# Gallus gallus 40S ribosomal protein S20 (XP_428540.3)

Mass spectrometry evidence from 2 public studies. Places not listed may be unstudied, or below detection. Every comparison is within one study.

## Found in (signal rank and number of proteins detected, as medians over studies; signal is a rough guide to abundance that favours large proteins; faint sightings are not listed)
- egg tooth | no. 140 of 1400 (1 study)
- upper beak epithelium | no. 190 of 1500 (1 study)
- DF-1 cells (Gallus gallus with Infectious bursal disease virus) | no. 290 of 2900 (1 study)
- DF-1 cells | no. 440 of 2800 (1 study)